Protein composition of cultured Microbacterium sp. Viu2A cells with and without uranyl exposure [1-296 of 889]

Microbacterium sp. Viu2A is a soil actinobacterium that tolerates uranium. Cultures were grown with or without 10 µM uranyl nitrate and sampled after 30 minutes, 4 hours and 24 hours, and the protein lists from all these conditions were pooled here. Proteins were identified against a database built from the strain's own complete genome.

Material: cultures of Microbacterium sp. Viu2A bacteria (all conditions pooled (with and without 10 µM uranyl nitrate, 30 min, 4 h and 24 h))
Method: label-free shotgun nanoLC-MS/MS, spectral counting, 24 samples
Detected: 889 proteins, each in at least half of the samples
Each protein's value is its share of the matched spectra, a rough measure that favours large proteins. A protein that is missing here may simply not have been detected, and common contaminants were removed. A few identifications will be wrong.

rank	gene	protein_name	abundance (%)	found_in
1	groL	Chaperonin GroEL	2.5	24/24
2	tuf	Elongation factor Tu	2.1	24/24
3	F6W70_02645	Uncharacterized protein	2.1	24/24
4	atpA	F0F1 ATP synthase subunit alpha	1.8	24/24
5	atpD	F0F1 ATP synthase subunit beta	1.7	24/24
6	rpoC	DNA-directed RNA polymerase subunit beta'	1.5	24/24
7	dnaK	Molecular chaperone DnaK	1.5	24/24
8	fusA	Elongation factor G	1.3	24/24
9	rpoB	DNA-directed RNA polymerase subunit beta	1.3	24/24
10	rpsA	30S ribosomal protein S1	1.2	24/24
11	MLI01_19640	Aconitate hydratase A	1.1	24/24
12	F6W70_09845	Ribonuclease E	1.1	24/24
13	rpsB	30S ribosomal protein S2	1.1	24/24
14	xylF	Sugar ABC transporter substrate-binding protein	1.1	24/24
15	F6W70_09620	ABC transporter family substrate-binding protein	1.1	24/24
16	tsf	Elongation factor Ts	1	24/24
17	F6W70_01005	L-glutamate gamma-semialdehyde dehydrogenase	1	24/24
18	DC432_14890	Amidohydrolase	0.99	24/24
19	pnp	Polyribonucleotide nucleotidyltransferase	0.92	24/24
20	rplB	50S ribosomal protein L2	0.82	24/24
21	aceE	Pyruvate dehydrogenase E1 component	0.74	24/24
22	sucC	Succinate--CoA ligase	0.74	24/24
23	sucD	Succinate--CoA ligase	0.68	24/24
24	rpsC	30S ribosomal protein S3	0.67	24/24
25	eno	Enolase	0.65	24/24
26	NMQ05_14460	DNA-directed RNA polymerase subunit alpha	0.62	24/24
27	rplA	50S ribosomal protein L1	0.61	24/24
28	tig	Trigger factor	0.61	24/24
29	ilvC	Ketol-acid reductoisomerase	0.6	24/24
30	kgd	Alpha-ketoglutarate decarboxylase	0.56	24/24
31	F6W70_15615	ABC transporter substrate-binding protein	0.54	24/24
32	rplO	50S ribosomal protein L15	0.51	24/24
33	NMQ05_17620	Catalase	0.49	24/24
34	rpsF	30S ribosomal protein S6	0.48	24/24
35	MLI01_19820	Dihydrolipoamide acetyltransferase component of pyruvate dehydrogenase complex	0.47	24/24
36	PWF71_15430	ATP-binding cassette domain-containing protein	0.47	24/24
37	F6W70_02015	ATP-dependent Clp protease ATP-binding protein	0.47	24/24
38	PWF71_13310	Extracellular solute-binding protein	0.45	24/24
39	NMQ05_09340	DNA starvation/stationary phase protection protein	0.45	24/24
40	lpdA	Dihydrolipoyl dehydrogenase	0.44	24/24
41	F6W70_09390	Transketolase	0.44	24/24
42	rplE	50S ribosomal protein L5	0.42	24/24
43	rpsE	Small ribosomal subunit protein uS5	0.42	24/24
44	F6W70_05415	ABC transporter substrate-binding protein	0.41	24/24
45	groES	Co-chaperone GroES	0.41	24/24
46	glpK	Glycerol kinase	0.4	24/24
47	carB	Carbamoyl phosphate synthase large chain	0.4	24/24
48	F6W70_09220	Uncharacterized protein	0.39	24/24
49	MLI01_10780	Cell wall synthesis protein Wag31	0.39	24/24
50	rpsD	30S ribosomal protein S4	0.38	24/24
51	fumC	Fumarate hydratase class II	0.37	24/24
52	MLI01_19190	DNA repair ATPase	0.37	24/24
53	ugpC	Sn-glycerol-3-phosphate ABC transporter ATP-binding protein UgpC	0.37	24/24
54	rplJ	50S ribosomal protein L10	0.36	24/24
55	pgi	Glucose-6-phosphate isomerase	0.35	24/24
56	rho	Transcription termination factor Rho	0.34	24/24
57	NMQ05_15320	CsbD family protein	0.33	24/24
58	fbaA	Fructose-bisphosphate aldolase	0.33	24/24
59	F6W70_03670	Type 1 glutamine amidotransferase	0.33	24/24
60	rplC	50S ribosomal protein L3	0.33	24/24
61	F6W70_14470	Isocitrate dehydrogenase	0.32	24/24
62	rpmG	50S ribosomal protein L33	0.32	24/24
63	rplV	50S ribosomal protein L22	0.32	24/24
64	nusG	Transcription termination/antitermination protein NusG	0.31	24/24
65	rpsJ	30S ribosomal protein S10	0.31	24/24
66	infB	Translation initiation factor IF-2	0.31	24/24
67	rpsQ	Small ribosomal subunit protein uS17	0.3	24/24
68	glmS	Glutamine--fructose-6-phosphate transaminase (Isomerizing)	0.3	24/24
69	gabT	4-aminobutyrate aminotransferase	0.3	24/24
70	rplD	Large ribosomal subunit protein uL4	0.3	24/24
71	NMQ05_10740	F0F1 ATP synthase subunit B	0.3	24/24
72	argG	Argininosuccinate synthase	0.29	24/24
73	rpmC	Large ribosomal subunit protein uL29	0.29	24/24
74	hutU	Urocanate hydratase	0.29	24/24
75	rplL	50S ribosomal protein L7/L12	0.28	24/24
76	secA	Protein translocase subunit SecA	0.28	24/24
77	gndA	6-phosphogluconate dehydrogenase, decarboxylating	0.28	24/24
78	tal	Transaldolase	0.28	24/24
79	rpsK	30S ribosomal protein S11	0.28	24/24
80	MLI01_17390	RNA helicase	0.28	24/24
81	pyk	Pyruvate kinase	0.28	24/24
82	aspA	Aspartate ammonia-lyase	0.28	24/24
83	rpsG	30S ribosomal protein S7	0.27	24/24
84	NMQ05_10725	F0F1 ATP synthase subunit gamma	0.27	24/24
85	F6W70_01225	Peptidase M13	0.27	24/24
86	pepN	Aminopeptidase N	0.27	24/24
87	PWF71_11420	FAD-dependent oxidoreductase	0.26	24/24
88	NMQ05_06785	CTP synthase	0.26	24/24
89	MLI01_12710	Putative phenylacetic acid degradation protein PaaN	0.26	24/24
90	rplM	50S ribosomal protein L13	0.26	24/24
91	F6W70_03125	Aminotransferase	0.26	24/24
92	NMQ05_11845	ABC transporter ATP-binding protein	0.26	24/24
93	rplI	50S ribosomal protein L9	0.26	24/24
94	rpsH	Small ribosomal subunit protein uS8	0.26	24/24
95	PWF71_04975	FAD-dependent monooxygenase	0.26	24/24
96	glpX	Class II fructose-bisphosphatase	0.25	24/24
97	typA	Translational GTPase TypA	0.25	24/24
98	MLI01_04100	Alanine dehydrogenase	0.25	24/24
99	F6W70_15260	ATP-grasp domain-containing protein	0.25	24/24
100	serC	phosphoserine transaminase	0.24	24/24
101	MLI01_26730	Cell division initiation protein	0.24	24/24
102	F6W70_11720	Htaa domain-containing protein	0.24	24/24
103	NMQ05_14310	FAD-dependent oxidoreductase	0.24	24/24
104	mqo	Probable malate:quinone oxidoreductase	0.24	24/24
105	NMQ05_13720	Phosphoglyceromutase	0.23	24/24
106	PWF71_06580	Cytochrome bc1 complex Rieske iron-sulfur subunit	0.23	24/24
107	rpsR	30S ribosomal protein S18	0.23	24/24
108	F6W70_09615	ABC transporter ATP-binding protein	0.23	24/24
109	guaA	GMP synthase [glutamine-hydrolyzing]	0.23	24/24
110	gap	Type I glyceraldehyde-3-phosphate dehydrogenase	0.23	24/24
111	F6W70_09190	Beta-ketoacyl-[acyl-carrier-protein] synthase III	0.23	24/24
112	acsA	Acetyl-coenzyme A synthetase	0.22	24/24
113	NMQ05_14680	YajQ family cyclic di-GMP-binding protein	0.22	24/24
114	NMQ05_06185	Succinate dehydrogenase iron-sulfur subunit	0.22	24/24
115	glnA	Type I glutamate--ammonia ligase	0.22	24/24
116	F6W70_04825	Glyceraldehyde-3-phosphate dehydrogenase	0.22	24/24
117	ftsZ	Cell division protein FtsZ	0.21	24/24
118	rpsI	30S ribosomal protein S9	0.21	24/24
119	ettA	Energy-dependent translational throttle protein EttA	0.21	24/24
120	sdhA	Succinate dehydrogenase flavoprotein subunit	0.21	24/24
121	F6W70_06225	PspA/IM30 family protein	0.21	24/24
122	rpmE2	Large ribosomal subunit protein bL31B	0.21	24/24
123	F6W70_03230	NAD-dependent succinate-semialdehyde dehydrogenase	0.21	24/24
124	rplK	50S ribosomal protein L11	0.21	24/24
125	NMQ05_17290	HU family DNA-binding protein	0.2	24/24
126	rplR	50S ribosomal protein L18	0.2	24/24
127	NMQ05_07310	Ubiquinol-cytochrome c reductase cytochrome b subunit	0.2	24/24
128	NMQ05_14295	NAD-dependent succinate-semialdehyde dehydrogenase	0.2	24/24
129	rplS	Large ribosomal subunit protein bL19	0.2	24/24
130	gguA	Sugar ABC transporter ATP-binding protein	0.2	24/24
131	rpsM	30S ribosomal protein S13	0.19	24/24
132	rpsN	Small ribosomal subunit protein uS14	0.19	24/24
133	PWF71_10875	UPF0182 protein PWF71_10875	0.19	24/24
134	rplF	Large ribosomal subunit protein uL6	0.19	24/24
135	rpsP	Small ribosomal subunit protein bS16	0.19	24/24
136	MLI01_29580	Flotillin	0.19	24/24
137	NMQ05_16380	Glycine--tRNA ligase	0.19	24/24
138	F6W70_16165	Glycine betaine ABC transporter substrate-binding protein	0.19	24/24
139	NMQ05_10735	F0F1 ATP synthase subunit delta	0.19	24/24
140	F6W70_08500	Iron-sulfur cluster-binding protein, RIESKE family	0.19	24/24
141	PWF71_09400	Acetolactate synthase	0.19	24/24
142	leuS	Leucine--tRNA ligase	0.18	24/24
143	pdhD	Dihydrolipoyl dehydrogenase	0.18	24/24
144	PWF71_05670	Acyl-CoA carboxylase subunit beta	0.18	24/24
145	sufB	Fe-S cluster assembly protein SufB	0.18	24/24
146	NMQ05_06230	BMP family ABC transporter substrate-binding protein	0.18	24/24
147	gyrA	DNA gyrase subunit A	0.18	24/24
148	PWF71_06345	Pyruvate carboxylase	0.18	24/24
149	PWF71_13845	ferredoxin--NADP(+) reductase	0.18	24/24
150	rpsS	30S ribosomal protein S19	0.18	24/24
151	clpB_2	Chaperone protein ClpB	0.18	24/24
152	zwf	Glucose-6-phosphate dehydrogenase	0.18	24/24
153	pheT	Phenylalanine--tRNA ligase subunit beta	0.17	24/24
154	rplW	50S ribosomal protein L23	0.17	24/24
155	gcvP	Glycine dehydrogenase (decarboxylating)	0.17	24/24
156	pdxS	Pyridoxal 5'-phosphate synthase subunit PdxS	0.17	24/24
157	gatB	Aspartyl/glutamyl-tRNA(Asn/Gln) amidotransferase subunit B	0.17	24/24
158	sufC	ABC transporter ATP-binding protein	0.16	24/24
159	PWF71_10790	Hemagglutinin	0.16	24/24
160	MLI01_01620	Beta sliding clamp	0.16	24/24
161	frr	Ribosome recycling factor	0.16	24/24
162	NMQ05_07460	Superoxide dismutase	0.16	24/24
163	rplT	50S ribosomal protein L20	0.16	24/24
164	ilvD	Dihydroxy-acid dehydratase	0.16	24/24
165	NMQ05_08380	RNA polymerase sigma factor	0.16	24/24
166	rplP	50S ribosomal protein L16	0.16	24/24
167	F6W70_01740	Amidinotransferase	0.16	24/24
168	rpsO	30S ribosomal protein S15	0.15	24/24
169	F6W70_04495	Aldo/keto reductase	0.15	24/24
170	ppc	Phosphoenolpyruvate carboxylase	0.15	24/24
171	purH	Bifunctional purine biosynthesis protein PurH	0.15	24/24
172	rplQ	Large ribosomal subunit protein bL17	0.15	23/24
173	pckG	Phosphoenolpyruvate carboxykinase	0.15	24/24
174	NMQ05_10590	Proline--tRNA ligase	0.15	24/24
175	alaS	Alanine--tRNA ligase	0.15	24/24
176	NMQ05_00465	Adenylosuccinate synthase	0.15	24/24
177	NMQ05_08370	Leucyl aminopeptidase	0.15	24/24
178	F6W70_06750	DEAD/DEAH box helicase	0.15	24/24
179	hutH	Histidine ammonia-lyase	0.15	24/24
180	aspS	Aspartate--tRNA(Asp/Asn) ligase	0.15	24/24
181	F6W70_10415	Phospho-2-dehydro-3-deoxyheptonate aldolase	0.15	24/24
182	serA	Phosphoglycerate dehydrogenase	0.14	24/24
183	argS	Arginine--tRNA ligase	0.14	24/24
184	MLI01_28570	Uncharacterized protein	0.14	24/24
185	MLI01_07490	Glycerol-3-phosphate dehydrogenase	0.14	24/24
186	MLI01_24410	ABC transporter substrate-binding protein	0.14	24/24
187	rnj	Ribonuclease J	0.14	24/24
188	rpmF	50S ribosomal protein L32	0.14	24/24
189	F6W70_15245	Phospho-sugar mutase	0.13	24/24
190	ilvE	branched-chain-amino-acid transaminase	0.13	24/24
191	rplX	50S ribosomal protein L24	0.13	24/24
192	pgk	Phosphoglycerate kinase	0.13	24/24
193	nrdE2	Ribonucleoside-diphosphate reductase	0.13	24/24
194	PWF71_14040	DUF6421 family protein	0.13	24/24
195	PWF71_14210	FHA domain-containing protein	0.13	24/24
196	F6W70_05315	DNA starvation/stationary phase protection protein	0.13	24/24
197	F6W70_05575	Xaa-Pro aminopeptidase	0.13	24/24
198	rpmB	50S ribosomal protein L28	0.12	24/24
199	topA_1	DNA topoisomerase 1	0.12	24/24
200	rpmA	50S ribosomal protein L27	0.12	24/24
201	NMQ05_00255	Cold-shock protein	0.12	24/24
202	purD	Phosphoribosylamine--glycine ligase	0.12	24/24
203	rpmD	50S ribosomal protein L30	0.12	24/24
204	grpE	Protein GrpE	0.12	24/24
205	MLI01_19680	dUTPase	0.12	24/24
206	F6W70_09200	3-oxoacyl-[acyl-carrier-protein] synthase 2	0.12	24/24
207	NMQ05_11755	DUF3117 domain-containing protein	0.12	24/24
208	NMQ05_07515	ATP-dependent Clp protease proteolytic subunit	0.12	24/24
209	rpmI	50S ribosomal protein L35	0.12	24/24
210	gatA	Glutamyl-tRNA(Gln) amidotransferase subunit A	0.12	24/24
211	uvrA	UvrABC system protein A	0.12	24/24
212	NMQ05_17920	Single-stranded DNA-binding protein	0.12	24/24
213	NMQ05_08020	Glucose-6-phosphate dehydrogenase assembly protein OpcA	0.12	24/24
214	gyrB	DNA gyrase subunit B	0.11	24/24
215	ndk	Nucleoside-diphosphate kinase	0.11	24/24
216	NMQ05_07060	FHA domain-containing protein	0.11	24/24
217	NMQ05_06140	50S ribosomal protein L25/general stress protein Ctc	0.11	24/24
218	PWF71_01115	Type I restriction enzyme HsdR N-terminal domain-containing protein	0.11	24/24
219	carA	Carbamoyl phosphate synthase small chain	0.11	24/24
220	rplN	50S ribosomal protein L14	0.11	24/24
221	ilvB	Acetolactate synthase I/II/III large subunit	0.11	24/24
222	rocD	ornithine aminotransferase	0.11	24/24
223	NMQ05_07520	ATP-dependent Clp protease proteolytic subunit	0.11	24/24
224	gltA	Citrate synthase	0.11	24/24
225	der	GTPase Der	0.11	24/24
226	murA	UDP-N-acetylglucosamine 1-carboxyvinyltransferase	0.11	24/24
227	poxB	Pyruvate dehydrogenase [ubiquinone]	0.11	24/24
228	serS	Serine--tRNA ligase	0.11	24/24
229	coxB	cytochrome-c oxidase	0.11	24/24
230	rpsL	Small ribosomal subunit protein uS12	0.11	24/24
231	raiA	Ribosome hibernation promoting factor	0.11	24/24
232	hemH	Coproporphyrin III ferrochelatase	0.11	24/24
233	PWF71_06030	Primosomal protein	0.11	24/24
234	F6W70_10425	Acyl-CoA synthetase	0.11	24/24
235	F6W70_01630	2-methylcitrate dehydratase	0.1	24/24
236	NMQ05_08230	Acyl carrier protein	0.1	24/24
237	NMQ05_03100	FAD-binding protein	0.1	24/24
238	F6W70_09005	ROK family protein	0.1	24/24
239	PWF71_12555	AAA family ATPase	0.1	24/24
240	F6W70_08195	SDR family NAD(P)-dependent oxidoreductase	0.1	24/24
241	kbl	2-amino-3-ketobutyrate coenzyme A ligase	0.1	24/24
242	ileS	Isoleucine--tRNA ligase	0.1	24/24
243	NMQ05_01590	Cold-shock protein	0.1	24/24
244	NMQ05_09030	Response regulator	0.1	24/24
245	gltX	Glutamate--tRNA ligase	0.099	24/24
246	PWF71_05620	Purine nucleoside phosphorylase	0.098	24/24
247	NMQ05_06235	ABC transporter ATP-binding protein	0.097	24/24
248	purL	Phosphoribosylformylglycinamidine synthase subunit PurL	0.097	24/24
249	PWF71_14280	M18 family aminopeptidase	0.096	24/24
250	NMQ05_13510	Cold shock domain-containing protein	0.095	24/24
251	thrA	Homoserine dehydrogenase	0.095	24/24
252	pgm	Phosphoglucomutase (Alpha-D-glucose-1,6-bisphosphate-dependent)	0.094	24/24
253	MLI01_17040	Glucose-1-phosphate thymidylyltransferase	0.094	24/24
254	NMQ05_11275	Uncharacterized protein	0.093	24/24
255	ispG	Flavodoxin-dependent (E)-4-hydroxy-3-methylbut-2-enyl-diphosphate synthase	0.093	24/24
256	hpaE	5-carboxymethyl-2-hydroxymuconate semialdehyde dehydrogenase	0.093	24/24
257	PWF71_06890	ABC transporter substrate-binding protein	0.093	24/24
258	NMQ05_09255	Acyl-CoA dehydrogenase family protein	0.093	24/24
259	NMQ05_09175	Uncharacterized protein	0.093	24/24
260	PWF71_13135	Glycosyl hydrolase family 65 protein	0.092	24/24
261	rfbB	dTDP-glucose 4,6-dehydratase	0.092	24/24
262	hpaD	3,4-dihydroxyphenylacetate 2,3-dioxygenase	0.092	24/24
263	prfB	Peptide chain release factor 2	0.092	24/24
264	dnaJ	Molecular chaperone DnaJ	0.092	24/24
265	NMQ05_00795	Magnesium and cobalt transport protein CorA	0.091	24/24
266	PWF71_09870	Isocitrate lyase/phosphoenolpyruvate mutase family protein	0.091	24/24
267	F6W70_15670	Acetylornithine transaminase	0.091	24/24
268	NMQ05_02830	Inorganic diphosphatase	0.09	24/24
269	NMQ05_15970	CoA-acylating methylmalonate-semialdehyde dehydrogenase	0.09	24/24
270	infC	Translation initiation factor IF-3	0.089	24/24
271	purB	Adenylosuccinate lyase	0.088	24/24
272	NMQ05_14485	DsbA family protein	0.088	24/24
273	NMQ05_13965	Aspartate kinase	0.088	24/24
274	polA	DNA polymerase I	0.088	24/24
275	NMQ05_02110	Universal stress protein	0.087	24/24
276	MLI01_25330	Xylose transport system permease protein XylH	0.087	24/24
277	PWF71_12570	Lsr2 family protein	0.087	24/24
278	MLI01_19590	3-hydroxyacyl-CoA dehydrogenase	0.087	24/24
279	F6W70_01310	Protoporphyrinogen oxidase	0.087	24/24
280	guaB	Inosine-5'-monophosphate dehydrogenase	0.086	24/24
281	F6W70_13265	Basic amino acid ABC transporter substrate-binding protein	0.086	24/24
282	leuB	3-isopropylmalate dehydrogenase	0.085	24/24
283	F6W70_07775	Tetratricopeptide repeat protein	0.085	24/24
284	F6W70_15170	adenosine deaminase	0.085	24/24
285	F6W70_04060	DtxR family transcriptional regulator	0.084	24/24
286	MLI01_14850	histidine kinase	0.084	24/24
287	F6W70_08185	Paraslipin	0.084	24/24
288	PWF71_00155	non-specific serine/threonine protein kinase	0.083	24/24
289	MLI01_20040	[acyl-carrier-protein] S-malonyltransferase	0.083	24/24
290	thrS	Threonine--tRNA ligase	0.082	24/24
291	F6W70_15165	Thymidine phosphorylase	0.082	24/24
292	adk	Adenylate kinase	0.082	24/24
293	F6W70_16750	Peptidyl-prolyl cis-trans isomerase	0.081	24/24
294	valS	Valine--tRNA ligase	0.081	24/24
295	NMQ05_13960	Aspartate-semialdehyde dehydrogenase	0.08	24/24
296	F6W70_02500	NAD(P)-dependent oxidoreductase	0.08	24/24

The most abundant proteins are typical of an actively growing bacterium: the chaperones GroEL and DnaK, elongation factors Tu and G, the alpha and beta subunits of F0F1 ATP synthase, and RNA polymerase. Several sugar and solute ABC transporter substrate-binding proteins also rank high, as do enzymes of the TCA cycle and pyruvate dehydrogenase. Abundance is estimated from spectral counts, which favour large proteins such as the RNA polymerase beta subunits.